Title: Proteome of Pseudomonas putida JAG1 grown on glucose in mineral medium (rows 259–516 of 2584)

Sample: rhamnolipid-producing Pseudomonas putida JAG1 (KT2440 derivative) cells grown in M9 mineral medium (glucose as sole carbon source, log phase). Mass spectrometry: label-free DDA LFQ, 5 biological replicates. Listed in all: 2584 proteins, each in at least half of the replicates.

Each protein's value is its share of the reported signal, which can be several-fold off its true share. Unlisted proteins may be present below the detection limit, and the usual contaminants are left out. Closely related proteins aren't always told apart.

259. ttg2D Toluene tolerance protein — 0.079%
260. argJ Arginine biosynthesis bifunctional protein ArgJ — 0.079%
261. cysI Sulphite reductase hemoprotein, beta subunit — 0.078%
262. hflC Protein HflC — 0.077%
263. adhP alcohol dehydrogenase — 0.077%
264. aspA Aspartate ammonia-lyase — 0.077%
265. rho Transcription termination factor Rho — 0.076%
266. cysD Sulfate adenylyltransferase subunit 2 — 0.076%
267. purC Phosphoribosylaminoimidazole-succinocarboxamide synthase — 0.076%
268. lon-II Lon protease — 0.076%
269. ssb Single-stranded DNA-binding protein — 0.076%
270. rpmG Large ribosomal subunit protein bL33 — 0.075%
271. pstS Phosphate-binding protein PstS — 0.075%
272. purD Phosphoribosylamine--glycine ligase — 0.075%
273. accA Acetyl-coenzyme A carboxylase carboxyl transferase subunit alpha — 0.075%
274. ettA Energy-dependent translational throttle protein EttA — 0.075%
275. hemL Glutamate-1-semialdehyde 2,1-aminomutase — 0.075%
276. PP_2942 Response regulator — 0.074%
277. PP_0766 DUF1329 domain-containing protein — 0.074%
278. PP_3443 Glyceraldehyde-3-phosphate dehydrogenase — 0.074%
279. PP_4379 Beta-ketoacyl-acyl-carrier-protein synthase I — 0.073%
280. yeaG Protein kinase — 0.073%
281. PP_0820 GCN5-related N-acetyltransferase — 0.073%
282. leuS Leucine--tRNA ligase — 0.073%
283. queA S-adenosylmethionine:tRNA ribosyltransferase-isomerase — 0.073%
284. PP_4448 Helicase HerA central domain-containing protein — 0.072%
285. PP_0551 MORN domain protein — 0.072%
286. secY Protein translocase subunit SecY — 0.072%
287. PP_1430 Probable periplasmic serine endoprotease DegP-like — 0.072%
288. arcC Carbamate kinase — 0.071%
289. guaA GMP synthase [glutamine-hydrolyzing] — 0.071%
290. dapD 2,3,4,5-tetrahydropyridine-2,6-dicarboxylate N-succinyltransferase — 0.071%
291. pepA Probable cytosol aminopeptidase — 0.071%
292. nrdA Ribonucleoside-diphosphate reductase — 0.07%
293. ftsZ Cell division protein FtsZ — 0.07%
294. ilvI Acetolactate synthase — 0.07%
295. metQ Methionine ABC transporter, periplasmic binding protein — 0.07%
296. lptE LPS-assembly lipoprotein LptE — 0.069%
297. PP_2132 Universal stress protein — 0.069%
298. carB Carbamoyl phosphate synthase large chain — 0.069%
299. apeB Probable M18 family aminopeptidase 2 — 0.068%
300. fabA 3-hydroxydecanoyl-[acyl-carrier-protein] dehydratase — 0.068%
301. PP_3145 DUF3313 domain-containing protein — 0.068%
302. mmsA-II methylmalonate-semialdehyde dehydrogenase (CoA acylating) — 0.068%
303. lysS Lysine--tRNA ligase — 0.068%
304. leuD 3-isopropylmalate dehydratase small subunit — 0.068%
305. mqo1 Probable malate:quinone oxidoreductase 1 — 0.068%
306. cysK Cysteine synthase — 0.067%
307. purL Phosphoribosylformylglycinamidine synthase — 0.067%
308. thiC Phosphomethylpyrimidine synthase — 0.067%
309. PP_2099 DUF469 domain-containing protein — 0.067%
310. PP_1478 Xenobiotic reductase — 0.067%
311. glyQ Glycine--tRNA ligase alpha subunit — 0.066%
312. mmsB 3-hydroxyisobutyrate dehydrogenase — 0.066%
313. PP_3765 H-NS family protein MvaT — 0.066%
314. PP_2673 Pentapeptide repeat family protein — 0.066%
315. valS Valine--tRNA ligase — 0.065%
316. spuE Spermidine/putrescine ABC transporter-periplasmic subunit — 0.065%
317. PP_3662 AMP nucleosidase — 0.065%
318. murA UDP-N-acetylglucosamine 1-carboxyvinyltransferase — 0.064%
319. hflK Protein HflK — 0.064%
320. csrA Translational regulator CsrA — 0.064%
321. acsA1 Acetyl-coenzyme A synthetase 1 — 0.064%
322. pgi2 Glucose-6-phosphate isomerase 2 — 0.064%
323. PP_1246 Uncharacterized protein — 0.064%
324. serS Serine--tRNA ligase — 0.064%
325. amaC Aminotransferase — 0.064%
326. glcB Malate synthase G — 0.064%
327. PP_4178 Dienelactone hydrolase family protein — 0.063%
328. PP_5156 DUF4399 domain-containing protein — 0.063%
329. yiaD OmpA/MotB domain-containing protein — 0.063%
330. cysNC Sulfate adenylyltransferase subunit 1 — 0.062%
331. purT Formate-dependent phosphoribosylglycinamide formyltransferase — 0.062%
332. ilvD Dihydroxy-acid dehydratase — 0.062%
333. tpx Thiol peroxidase — 0.062%
334. fbp Fructose-1,6-bisphosphatase class 1 — 0.061%
335. PP_1752 Polyphosphate kinase-2-related domain-containing protein — 0.061%
336. hpf Ribosome hibernation promoting factor — 0.061%
337. oprE Outer-membrane porin E — 0.061%
338. minD Septum site-determining protein MinD — 0.061%
339. ppnP Pyrimidine/purine nucleoside phosphorylase — 0.061%
340. PP_3369 Transcriptional regulator, LysR family — 0.06%
341. fliY Periplasmic cystine-binding protein — 0.06%
342. ftsA Cell division protein FtsA — 0.06%
343. yliI Aldose sugar dehydrogenase — 0.06%
344. PP_5024 Amino acid ABC transporter, periplasmic amino acid-binding protein — 0.059%
345. ribAB-I 3,4-dihydroxy-2-butanone 4-phosphate synthase — 0.059%
346. PP_1786 Glycosyl transferase — 0.059%
347. gltL Glutamate / aspartate ABC transporter-ATP binding subunit — 0.059%
348. rfbC dTDP-4-dehydrorhamnose 3,5-epimerase — 0.059%
349. PP_5576 Uncharacterized protein — 0.059%
350. hom Homoserine dehydrogenase — 0.059%
351. PP_3496 Endoribonuclease L-PSP — 0.059%
352. yihS Aldose-ketose isomerase — 0.058%
353. PP_3787 Beta-ketoacyl-[acyl-carrier-protein] synthase III N-terminal domain-containing protein — 0.058%
354. suhB Inositol-1-monophosphatase — 0.058%
355. trpE Anthranilate synthase component 1 — 0.058%
356. recA Protein RecA — 0.058%
357. nrdB Ribonucleoside-diphosphate reductase subunit beta — 0.058%
358. ilvC Ketol-acid reductoisomerase (NADP(+)) — 0.057%
359. PP_2006 TULIP family P47-like protein — 0.057%
360. coaD Phosphopantetheine adenylyltransferase — 0.057%
361. argT Lysine / arginine / ornithine ABC transporter-periplasmic binding protein — 0.057%
362. PP_2662 Porin domain-containing protein — 0.057%
363. proB Glutamate 5-kinase — 0.056%
364. PP_1790 Acylneuraminate cytidylyltransferase — 0.056%
365. PP_2928 Saccharopine dehydrogenase — 0.056%
366. aroA 3-phosphoshikimate 1-carboxyvinyltransferase — 0.056%
367. qor-I Quinone oxidoreductase — 0.056%
368. clpA ATP-dependent serine protease — 0.056%
369. chrR Quinone reductase — 0.055%
370. lpxC UDP-3-O-acyl-N-acetylglucosamine deacetylase — 0.055%
371. pheT Phenylalanine--tRNA ligase beta subunit — 0.055%
372. atpB ATP synthase subunit a — 0.055%
373. fabD Malonyl CoA-acyl carrier protein transacylase — 0.055%
374. gltK Glutamate / aspartate ABC transporter-permease subunit — 0.054%
375. clpB Chaperone protein ClpB — 0.054%
376. PP_0370 Acyl-CoA dehydrogenase family protein — 0.054%
377. hpd 4-hydroxyphenylpyruvate dioxygenase — 0.054%
378. argS Arginine--tRNA ligase — 0.054%
379. puuD Uricase/urate oxidase — 0.054%
380. glmU Bifunctional protein GlmU — 0.053%
381. tal Transaldolase — 0.053%
382. mcpG Methyl-accepting chemotaxis protein McpG — 0.053%
383. katG Catalase-peroxidase — 0.053%
384. PP_1348 8-oxo-dGTP diphosphatase — 0.053%
385. prpC Citrate synthase — 0.052%
386. cyoB Cytochrome bo(3) ubiquinol oxidase subunit 1 — 0.052%
387. gcvH2 Glycine cleavage system H protein 2 — 0.052%
388. hmgB fumarylacetoacetase — 0.052%
389. nuoB NADH-quinone oxidoreductase subunit B — 0.052%
390. PP_1309 Z-ring associated protein G — 0.052%
391. spuB Glutamylpolyamine synthetase — 0.052%
392. gltB L-glutamate synthase(NADPH) alpha subunit — 0.052%
393. purH Bifunctional purine biosynthesis protein PurH — 0.052%
394. PP_5077 SPOR domain-containing protein — 0.051%
395. secA Protein translocase subunit SecA — 0.051%
396. thrS Threonine--tRNA ligase — 0.051%
397. PP_3107 DUF1795 domain-containing protein — 0.051%
398. PP_0584 Methyl-accepting chemotaxis transducer — 0.051%
399. aceA Isocitrate lyase — 0.051%
400. algP Transcriptional regulatory protein AlgP — 0.051%
401. ugpQ Glycerophosphoryl diester phosphodiesterase — 0.051%
402. eco Ecotin — 0.051%
403. gyrB DNA gyrase subunit B — 0.051%
404. pal Peptidoglycan-associated lipoprotein — 0.05%
405. PP_2084 Putative 4-hydroxy-4-methyl-2-oxoglutarate aldolase — 0.05%
406. kgtP Alpha-ketoglutarate permease — 0.05%
407. kdsA1 2-dehydro-3-deoxyphosphooctonate aldolase 1 — 0.05%
408. pydB D-hydantoinase/dihydropyrimidinase — 0.05%
409. hisG ATP phosphoribosyltransferase — 0.05%
410. argH Argininosuccinate lyase — 0.05%
411. yfgD Arsenate reductase — 0.05%
412. pcaC 4-carboxymuconolactone decarboxylase — 0.05%
413. serC Phosphoserine aminotransferase — 0.049%
414. tyrS Tyrosine--tRNA ligase — 0.049%
415. PP_0763 Medium-chain-fatty-acid CoA ligase — 0.049%
416. PP_3785 Uncharacterized protein — 0.049%
417. PP_2370 DUF934 domain-containing protein — 0.049%
418. tolB Tol-Pal system protein TolB — 0.048%
419. PP_0541 Acetyltransferase, GNAT family — 0.048%
420. hupA DNA-binding protein HU-alpha — 0.048%
421. PP_1787 Tetratricopeptide repeat protein — 0.048%
422. lptA Lipopolysaccharide export system protein LptA — 0.048%
423. purE N5-carboxyaminoimidazole ribonucleotide mutase — 0.048%
424. PP_4544 Porin — 0.048%
425. zipA Cell division protein ZipA — 0.048%
426. hisD Histidinol dehydrogenase — 0.047%
427. PP_1726 ABC transporter, periplasmic binding protein — 0.047%
428. PP_2536 Glutathione S-transferase family protein — 0.047%
429. PP_4867 Branched-chain amino acid ABC transporter, periplasmic amino acid-binding protein (BraC-like) — 0.047%
430. PP_1238 Lipoprotein — 0.047%
431. kguE Epimerase — 0.046%
432. mqo2 Probable malate:quinone oxidoreductase 2 — 0.046%
433. ftsH ATP-dependent zinc metalloprotease FtsH — 0.046%
434. atpE ATP synthase subunit c — 0.046%
435. PP_5426 Uncharacterized protein — 0.046%
436. tpiA Triosephosphate isomerase — 0.046%
437. sthA Soluble pyridine nucleotide transhydrogenase — 0.046%
438. dps DNA-binding stress protein — 0.046%
439. surA Chaperone SurA — 0.046%
440. pyrE Orotate phosphoribosyltransferase — 0.046%
441. vacJ VacJ lipoprotein — 0.046%
442. glyS Glycine--tRNA ligase beta subunit — 0.046%
443. amn AMP nucleosidase — 0.046%
444. map Methionine aminopeptidase — 0.045%
445. panC Pantothenate synthetase — 0.045%
446. bamE Outer membrane protein assembly factor BamE — 0.045%
447. PP_4332 Chemotaxis protein CheW — 0.045%
448. fpvA Outer membrane ferripyoverdine receptor FpvA, TonB-dependent — 0.045%
449. PP_0765 Adhesin — 0.045%
450. gtsB Mannose/glucose ABC transporter, permease protein — 0.045%
451. PP_3693 Transcriptional regulator MvaT, P16 subunit — 0.045%
452. ghrB 2-ketoaldonate reductase / hydroxypyruvate/glyoxylate reductase — 0.045%
453. metF Methylenetetrahydrofolate reductase — 0.045%
454. bamB Outer membrane protein assembly factor BamB — 0.045%
455. gloA Lactoylglutathione lyase — 0.044%
456. rpiA Ribose-5-phosphate isomerase A — 0.044%
457. nadE NH(3)-dependent NAD(+) synthetase — 0.044%
458. leuC 3-isopropylmalate dehydratase large subunit — 0.044%
459. nspC Carboxynorspermidine/carboxyspermidine decarboxylase — 0.044%
460. fklB-I Peptidyl-prolyl cis-trans isomerase — 0.044%
461. speC ornithine decarboxylase — 0.044%
462. PP_5377 Metal-binding protein — 0.044%
463. pheS Phenylalanine--tRNA ligase alpha subunit — 0.044%
464. deaD ATP-dependent RNA helicase DeaD — 0.044%
465. PP_5467 DUF945 family protein — 0.044%
466. gltJ Glutamate / aspartate ABC transporter-permease subunit — 0.043%
467. hslV ATP-dependent protease subunit HslV — 0.043%
468. sseA 3-mercaptopyruvate sulfurtransferase — 0.043%
469. bkdB Dihydrolipoamide acetyltransferase component of pyruvate dehydrogenase complex — 0.043%
470. pyrH Uridylate kinase — 0.043%
471. PP_0998 DUF5064 domain-containing protein — 0.043%
472. bamD Outer membrane protein assembly factor BamD — 0.043%
473. ccoP-II Cbb3-type cytochrome c oxidase subunit — 0.043%
474. PP_4684 Aminoglycoside phosphotransferase domain-containing protein — 0.043%
475. panB 3-methyl-2-oxobutanoate hydroxymethyltransferase — 0.043%
476. PP_4203 Electron transfer flavoprotein-ubiquinone oxidoreductase — 0.042%
477. PP_1795 Uncharacterized protein — 0.042%
478. glnA Glutamine synthetase — 0.042%
479. prlC oligopeptidase A — 0.042%
480. PP_1658 Nucleoprotein/polynucleotide-associated enzyme — 0.042%
481. fumC Fumarate hydratase class II — 0.042%
482. PP_0018 TIGR04255 family protein — 0.042%
483. PP_4588 Oxidoreductase (Nitroreductase family) — 0.042%
484. PP_0564 DUF2333 family protein — 0.041%
485. secD Protein translocase subunit SecD — 0.041%
486. gor Glutathione reductase — 0.041%
487. ttgR Probable HTH-type transcriptional regulator TtgR — 0.041%
488. PP_2947 Transcriptional regulator MvaT, P16 subunit — 0.041%
489. thiG Thiazole synthase — 0.041%
490. PP_1245 SH3b domain-containing protein — 0.041%
491. dcd dCTP deaminase — 0.041%
492. gpsA Glycerol-3-phosphate dehydrogenase [NAD(P)+] — 0.041%
493. pepN Aminopeptidase N — 0.041%
494. gdhA Glutamate dehydrogenase — 0.041%
495. pheA Bifunctional chorismate mutase/prephenate dehydratase — 0.041%
496. gyrA DNA gyrase subunit A — 0.041%
497. ycgM Isomerase/hydrolase — 0.041%
498. PP_3611 Uncharacterized protein — 0.04%
499. prpB 2-methylisocitrate lyase — 0.04%
500. zapE Cell division protein ZapE — 0.04%
501. petC Ubiquinol--cytochrome c reductase, cytochrome c1 — 0.04%
502. bamA Outer membrane protein assembly factor BamA — 0.04%
503. amaB aldehyde dehydrogenase (NAD(+)) — 0.04%
504. PP_2304 Periplasmic chaperone PpiD — 0.04%
505. msrA Peptide methionine sulfoxide reductase MsrA — 0.04%
506. ahpC Alkyl hydroperoxide reductase C — 0.04%
507. PP_4545 Beta-ketodecanoyl-(Acyl-carrier-protein) synthase — 0.04%
508. spuF Spermidine/putrescine import ATP-binding protein PotA — 0.04%
509. fabF 3-oxoacyl-[acyl-carrier-protein] synthase 2 — 0.04%
510. PP_4944 Carbamoyltransferase — 0.039%
511. plpB NLPA lipoprotein — 0.039%
512. gltX Glutamate--tRNA ligase — 0.039%
513. rdgC Recombination-associated protein RdgC — 0.039%
514. ycgR Flagellar brake protein YcgR — 0.039%
515. PP_2550 Probable transcriptional regulatory protein PP_2550 — 0.039%
516. gatB Aspartyl/glutamyl-tRNA(Asn/Gln) amidotransferase subunit B — 0.039%